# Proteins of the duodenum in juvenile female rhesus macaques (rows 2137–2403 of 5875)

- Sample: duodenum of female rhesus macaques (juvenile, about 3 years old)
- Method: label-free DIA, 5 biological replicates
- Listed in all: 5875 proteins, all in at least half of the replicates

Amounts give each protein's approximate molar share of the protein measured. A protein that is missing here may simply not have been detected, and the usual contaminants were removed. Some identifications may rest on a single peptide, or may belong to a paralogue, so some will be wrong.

A0A1D5QZU9: 27 ppm; F6XVA9: 27 ppm; Junctional adhesion molecule A (F11R): 27 ppm; 2-hydroxyacyl-CoA lyase 2 (ILVBL): 27 ppm; PEST proteolytic signal-containing nuclear protein (PCNP): 27 ppm; Oligoribonuclease, mitochondrial (REXO2): 27 ppm; Immunglobulin light chain variable region (A0A0H4LDQ5): 27 ppm; glycerol kinase (LOC705001): 27 ppm, found in 4 of 5; Interactor of little elongation complex ELL subunit 1 (ICE1): 27 ppm, found in 4 of 5; Armadillo repeat containing 5 (ARMC5): 27 ppm; choline-phosphate cytidylyltransferase (PCYT1A): 27 ppm; F6PV37: 27 ppm; Transducin beta like 2 (TBL2): 27 ppm; Proteasome inhibitor PI31 subunit (PSMF1): 27 ppm; thioredoxin-disulfide reductase (NADPH) (TXNRD2): 27 ppm; Sulfotransferase (EGK_15833): 27 ppm; A0A1D5Q187: 27 ppm; Cytoskeleton-associated protein 4 (CKAP4): 27 ppm, found in 4 of 5; Protein phosphatase 1 regulatory subunit 14 (PPP1R14A): 27 ppm; Thymidylate kinase (DTYMK): 27 ppm; Hypoxanthine phosphoribosyltransferase (HPRT1): 27 ppm; Protein kinase C (PRKCH): 27 ppm; Isochorismatase domain-containing protein 1 (ISOC1): 27 ppm; DnaJ homolog subfamily A member 1 (DNAJA1): 27 ppm; E3 ubiquitin-protein ligase listerin (LTN1): 27 ppm; Mitochondrial import receptor subunit TOM22 homolog (TOMM22): 27 ppm.
Glycerol-3-phosphate dehydrogenase (GPD2): 27 ppm; Mitochondrial-processing peptidase subunit beta (PMPCB): 27 ppm; glutathione transferase (LOC706634): 27 ppm; Rho GTPase-activating protein 12 (ARHGAP12): 27 ppm, found in 4 of 5; F7HMG3: 27 ppm; A0A1D5QLS5: 27 ppm, found in 4 of 5; Essential MCU regulator, mitochondrial (SMDT1): 27 ppm; long-chain-fatty-acid--CoA ligase (ACSL3): 27 ppm; A0A1D5QJ12: 27 ppm; Leukocyte receptor cluster member 4 (EGK_11038): 27 ppm; MitoNEET-related protein 2 (EGK_08447): 26 ppm; Importin 9 (IPO9): 26 ppm; Calcium dependent secretion activator 2 (CADPS2): 26 ppm; protein disulfide-isomerase (CRELD2): 26 ppm; F7ALX8: 26 ppm; Large ribosomal subunit protein mL49 (MRPL49): 26 ppm; A0A1D5R1Y1: 26 ppm; A0A1D5R3X8: 26 ppm; A0A1D5Q2F0: 26 ppm; Very-long-chain (3R)-3-hydroxyacyl-CoA dehydratase (HACD3): 26 ppm; Integrin subunit alpha 3 (ITGA3): 26 ppm; G-rich sequence factor 1 (GRSF1): 26 ppm; Inosine triphosphate pyrophosphatase (ITPA): 26 ppm; COX assembly mitochondrial protein (CMC2): 26 ppm; Phenylalanine--tRNA ligase alpha subunit (FARSA): 26 ppm; Small ribosomal subunit protein mS40 (EGK_14674): 26 ppm.
GON7 subunit of KEOPS complex (GON7): 26 ppm; A0A1D5R7H0: 26 ppm; Disks large homolog 1 (DLG1): 26 ppm; Ragulator complex protein LAMTOR1 (LAMTOR1): 26 ppm; Phosphoacetylglucosamine mutase (PGM3): 26 ppm; Flotillin (FLOT1): 26 ppm; Regulator of microtubule dynamics protein 1 (RMDN1): 26 ppm; A0A1D5QAI4: 26 ppm; Tight junction protein 2 (TJP2): 26 ppm; Calpain-13 (CAPN13): 26 ppm; Sorting nexin (SNX6): 26 ppm; C-terminal-binding protein 1 (CTBP1): 26 ppm; ATP-dependent Clp protease proteolytic subunit (CLPP): 26 ppm; Ig-like domain-containing protein (H9H523): 26 ppm; Dolichyl-diphosphooligosaccharide--protein glycosyltransferase subunit KCP2 (KRTCAP2): 26 ppm, found in 4 of 5; COP9 signalosome complex subunit 2 (COPS2): 26 ppm; ATFa-associated modulator (EGK_03414): 26 ppm, found in 4 of 5; Succinate dehydrogenase complex assembly factor 4 (SMAP1): 26 ppm; F6T360: 26 ppm; A0A1D5R6B2: 26 ppm; Molybdopterin synthase sulfur carrier subunit (MOCS2): 26 ppm; Large ribosomal subunit protein uL29m (MRPL47): 26 ppm; Diacylglycerol O-acyltransferase 1 (DGAT1): 26 ppm; dCTP pyrophosphatase 1 (DCTPP1): 26 ppm; A0A1D5Q4G7: 26 ppm; A0A1D5Q699: 26 ppm.
Purine rich element binding protein B (PURB): 26 ppm; F6SCE9: 26 ppm; A0A1D5R692: 26 ppm, found in 4 of 5; Zinc finger C2HC-type containing 1C (ZC2HC1C): 26 ppm, found in 3 of 5; Dynein light intermediate chain (DYNC1LI2): 26 ppm; A0A1D5Q7E8: 26 ppm; A0A1D5Q3I6: 26 ppm; 14 kDa phosphohistidine phosphatase (PHPT1): 25 ppm; ADP-ribosylation factor-like protein 8A (EGK_01803): 25 ppm; F6T9P0: 25 ppm; 39S ribosomal protein L41, mitochondrial (EGK_07132): 25 ppm; Large ribosomal subunit protein uL15m (MRPL15): 25 ppm; CDK5 regulatory subunit-associated protein 3 (CDK5RAP3): 25 ppm; Small ribosomal subunit protein mS23 (MRPS23): 25 ppm; A0A0B4J1D0: 25 ppm; Acyltransferase (MOGAT2): 25 ppm; Myoferlin (MYOF): 25 ppm; Pinin (PNN): 25 ppm; Thioredoxin, mitochondrial (TXN2): 25 ppm; Glia maturation factor (GMFB): 25 ppm; A0A1D5RKV9: 25 ppm; A0A1D5QR02: 25 ppm; Platelet endothelial cell adhesion molecule (PECAM1): 25 ppm; Protein arginine N-methyltransferase 5 (PRMT5): 25 ppm; ADP-ribosylation factor-like protein 8B (ARL8B): 25 ppm; F6WGK3: 25 ppm.
Apoptotic chromatin condensation inducer in the nucleus (ACIN1): 25 ppm; Regulation of nuclear pre-mRNA domain-containing protein (RPRD1B): 25 ppm; A0A1D5Q547: 25 ppm; Mannose-6-phosphate isomerase (MPI): 25 ppm; Epiplakin (EGK_19348): 25 ppm; Transcriptional regulator ATRX (ATRX): 25 ppm, found in 4 of 5; Upregulator of cell proliferation (MRPS24): 25 ppm; Large ribosomal subunit protein mL62 (LOC706710): 25 ppm; Integrin alpha-7 (EGK_03765): 25 ppm; NADH dehydrogenase [ubiquinone] 1 beta subcomplex subunit 1 (NDUFB1): 25 ppm; A0A1D5QYT5: 25 ppm; Serine/threonine-protein kinase OSR1 (OXSR1): 25 ppm; Cholinephosphotransferase 1 (CHPT1): 25 ppm; Mannose-1-phosphate guanylyltransferase regulatory subunit alpha (GMPPA): 25 ppm; Thyroid receptor-interacting protein 10 (EGK_10000): 25 ppm; F7BNM4: 25 ppm; Transmembrane protein 256 (C17orf61): 25 ppm; Flap endonuclease 1 (FEN1): 25 ppm; F7A818: 25 ppm; protein-tyrosine-phosphatase (PTP4A1): 25 ppm; Collagen alpha-4(VI) chain-like (LOC693357): 25 ppm, found in 4 of 5; Cytochrome c oxidase assembly factor 7 (C1orf163): 25 ppm; Adenosine 3'-phospho 5'-phosphosulfate transporter 1 (EGK_14957): 25 ppm; F7H0J5: 25 ppm; Guanine nucleotide-binding protein G(o) subunit alpha (GNAO1): 24 ppm; Heme oxygenase 1 (HMOX1): 24 ppm.
Cyclin-dependent kinase 4 inhibitor C (CDKN2C): 24 ppm; Basal cell adhesion molecule (BCAM): 24 ppm; Evolutionarily conserved signaling intermediate in Toll pathway, mitochondrial (ECSIT): 24 ppm; Carbonic anhydrase (CA1): 24 ppm; AP-1 complex subunit mu-2 (AP1M2): 24 ppm; sn-1-specific diacylglycerol lipase ABHD11 (EGK_13603): 24 ppm; DNA replication licensing factor MCM2 (MCM2): 24 ppm; A0A1D5QF89: 24 ppm; DNA topoisomerase 2 (TOP2B): 24 ppm; Plasma protease C1 inhibitor (SERPING1): 24 ppm; Pre-B-cell leukemia transcription factor-interacting protein 1 (PBXIP1): 24 ppm; Ubiquinone biosynthesis protein COQ4 homolog, mitochondrial (COQ4): 24 ppm; Adenylosuccinate lyase (ADSL): 24 ppm; Regulator of solute carriers 1 (LOC695047): 24 ppm; LEM domain-containing protein 2 (LEMD2): 24 ppm; A0A1D5Q845: 24 ppm, found in 4 of 5; non-specific serine/threonine protein kinase (RPS6KA1): 24 ppm; A0A1D5QRC5: 24 ppm, found in 4 of 5; Golgi SNAP receptor complex member 2 (EGK_08838): 24 ppm; small monomeric GTPase (RAB9A): 24 ppm; F7HQL2: 24 ppm; Heat shock 70 kDa protein 12A (HSPA12A): 24 ppm; Paralemmin-1 (PALM): 24 ppm; CD166 antigen (ALCAM): 24 ppm; Guided entry of tail-anchored proteins factor 4 (GET4): 24 ppm; Ig-like domain-containing protein (EGK_21578): 24 ppm, found in 3 of 5.
V-SNARE coiled-coil homology domain-containing protein (EGK_00179): 24 ppm; Secretory carrier-associated membrane protein (EGK_17680): 24 ppm; LIM and senescent cell antigen-like-containing domain protein (LIMS2): 24 ppm; Ig-like domain-containing protein (EGK_02840): 24 ppm; Serine/arginine repetitive matrix protein 1 (SRRM1): 24 ppm; Large ribosomal subunit protein uL18m (MRPL18): 24 ppm; vesicle-fusing ATPase (VPS4B): 24 ppm; F6WIE8: 24 ppm; Tetraspanin (TSPAN8): 24 ppm; UDP-N-acetylhexosamine pyrophosphorylase (UAP1): 24 ppm; Transcription elongation regulator 1 (TCERG1): 24 ppm; F7AS65: 24 ppm; TBC1 domain family member 25 (TBC1D25): 24 ppm, found in 4 of 5; A0A1D5Q7G4: 24 ppm; Occludin (OCLN): 24 ppm; Cancer-related nucleoside-triphosphatase (NTPCR): 24 ppm; Metaxin-1 (LOC717595): 24 ppm; Cytokine-like nuclear factor N-PAC (GLYR1): 24 ppm; Chromogranin-A (Q6DTM4): 24 ppm, found in 4 of 5; Neural cell adhesion molecule 1 (NCAM1): 24 ppm; Large ribosomal subunit protein mL50 (MRPL50): 24 ppm; ER membrane protein complex subunit 6 (EMC6): 24 ppm, found in 4 of 5; ATP-dependent RNA helicase DHX29 (DHX29): 24 ppm; Protein 4.1 (EGK_00472): 24 ppm; Structural maintenance of chromosomes protein (SMC3): 24 ppm; Fibronectin type-III domain-containing protein (EGK_11240): 24 ppm.
Ribonucleoside-diphosphate reductase subunit M2 (RRM2): 23 ppm; Centromere protein V (CENPV): 23 ppm; Ubiquitin recognition factor in ER associated degradation 1 (UFD1): 23 ppm; alpha-1,2-Mannosidase (MAN1A1): 23 ppm; LIM domain 7 (LMO7): 23 ppm; A0A1D5RIY4: 23 ppm; Ladinin-1 (LAD1): 23 ppm; Alpha-mannosidase (MAN2A1): 23 ppm; Large ribosomal subunit protein bL17m (MRPL17): 23 ppm; Glyoxylate reductase/hydroxypyruvate reductase (GRHPR): 23 ppm; Cysteine-rich and transmembrane domain-containing protein 1 (CYSTM1): 23 ppm; A0A1D5QTB6: 23 ppm; Rho GTPase activating protein 31 (ARHGAP31): 23 ppm, found in 4 of 5; Inter-alpha-trypsin inhibitor heavy chain 2 (ITIH2): 23 ppm; Retinol binding protein 1 (RBP1): 23 ppm; A0A1D5QKS3: 23 ppm; Glycine amidinotransferase (GATM): 23 ppm; Ubiquitin carboxyl-terminal hydrolase 7 (USP7): 23 ppm; Protein SPT2 homolog (EGK_06428): 23 ppm, found in 3 of 5; Septin (SEPTIN6): 23 ppm; A0A1D5R066: 23 ppm; A0A1D5RD07: 23 ppm; Calcium-transporting ATPase (ATP2A3): 23 ppm; Phosphoinositide phospholipase C (PLCD1): 23 ppm; Chloride intracellular channel protein (CLIC5): 23 ppm; Iron-sulfur clusters transporter ABCB7, mitochondrial (ABCB7): 23 ppm.
Protein kinase domain-containing protein (EGK_19832): 23 ppm; Serpin B6 (LOC702046): 23 ppm; Annexin (ANXA3): 23 ppm; Cohesin subunit SA (STAG1): 23 ppm; V-type proton ATPase subunit G (ATP6V1G1): 23 ppm; Cleavage and polyadenylation specificity factor subunit 7 (CPSF7): 23 ppm; BRI3-binding protein (BRI3BP): 23 ppm, found in 4 of 5; Cytochrome c oxidase assembly protein COX19 (EGK_13396): 23 ppm; Protein kinase C (PRKCA): 23 ppm; A0A1D5R126: 23 ppm; Rap1 GTPase-GDP dissociation stimulator 1 (RAP1GDS1): 23 ppm; Glycogen synthase kinase-3 beta (GSK3B): 23 ppm; 7-dehydrocholesterol reductase (EGK_05886): 23 ppm; Dystroglycan 1 (DAG1): 23 ppm; Phosphatidylinositol 3,4,5-trisphosphate-dependent Rac exchanger 1 protein (PREX1): 23 ppm, found in 4 of 5; Cold shock domain-containing protein E1 (CSDE1): 23 ppm; Target of myb1 membrane trafficking protein (TOM1): 23 ppm; Shiftless antiviral inhibitor of ribosomal frameshifting (SHFL): 23 ppm, found in 4 of 5; non-specific serine/threonine protein kinase (SLK): 23 ppm; Heat shock factor-binding protein 1 (HSBP1): 23 ppm; Atrophin 1 (ATN1): 23 ppm; Wolframin (WFS1): 23 ppm; Heat shock 70 kDa protein 13 (HSPA13): 23 ppm; Charged multivesicular body protein 5 (CHMP5): 23 ppm; A0A1D5RGH2: 23 ppm; General transcription factor II-I (EGK_13616): 23 ppm, found in 4 of 5.
Mitochondrial ribosomal protein S22 (MRPS22): 23 ppm; Tyrosine-protein kinase (HCK): 23 ppm; Charged multivesicular body protein 4C (CHMP4C): 23 ppm; Protein S100 (S100A16): 23 ppm; F7HSJ3: 23 ppm; Methylthioribose-1-phosphate isomerase (MRI1): 23 ppm; Sedoheptulokinase (SHPK): 22 ppm; Proline rich 15 (PRR15): 22 ppm, found in 3 of 5; Eukaryotic elongation factor 2 kinase (EEF2K): 22 ppm; Coiled-coil-helix-coiled-coil-helix domain containing 1 (CHCHD1): 22 ppm; Voltage-dependent calcium channel subunit alpha-2/delta-1 (CACNA2D1): 22 ppm; Endoribonuclease LACTB2 (LACTB2): 22 ppm; F6RJP2: 22 ppm; Palmitoyl-protein thioesterase 1 (PPT1): 22 ppm; Nuclear protein localization protein 4 homolog (NPLOC4): 22 ppm; Inactive carboxypeptidase-like protein X2 (CPXM2): 22 ppm, found in 4 of 5; Ubiquitin carboxyl-terminal hydrolase (USP3): 22 ppm; Pro-interleukin-16 (IL16): 22 ppm; small monomeric GTPase (EGK_10043): 22 ppm; Serpin B6 (SERPINB6): 22 ppm; AU RNA binding methylglutaconyl-CoA hydratase (AUH): 22 ppm; E3 ubiquitin-protein ligase CHIP (STUB1): 22 ppm; Endoplasmic reticulum-Golgi intermediate compartment protein (EGK_02462): 22 ppm, found in 4 of 5; Malonyl-CoA decarboxylase, mitochondrial (MLYCD): 22 ppm; Tyrosine-protein kinase (CSK): 22 ppm; Craniofacial development protein 1 (CFDP1): 22 ppm.
A0A1D5RHL4: 22 ppm; Calcium binding protein 39 like (CAB39L): 22 ppm; Translocating chain-associated membrane protein (TRAM1): 22 ppm; VWFD domain-containing protein (EGK_10612): 22 ppm; 6-phosphofructo-2-kinase/fructose-2,6-biphosphatase 4 (PFKFB4): 22 ppm; Poly [ADP-ribose] polymerase (PARP3): 22 ppm; F6QAL8: 22 ppm.